Title: Clostridioides difficile CD630_23980 2-thiocytidine tRNA biosynthesis protein TtcA

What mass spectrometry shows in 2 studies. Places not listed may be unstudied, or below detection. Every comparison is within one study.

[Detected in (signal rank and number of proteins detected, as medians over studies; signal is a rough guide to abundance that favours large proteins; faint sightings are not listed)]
• cultured cells; no. 770 of 1600 (1 study)
• cultured cells (Clostridioides difficile with Agathobacter rectalis); no. 1200 of 1700 (1 study)

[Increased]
• co-culture with Agathobacter rectalis vs mono-culture, in Clostridioides difficile 630 grown anaerobically in mGAM medium: 1.9x (n=4)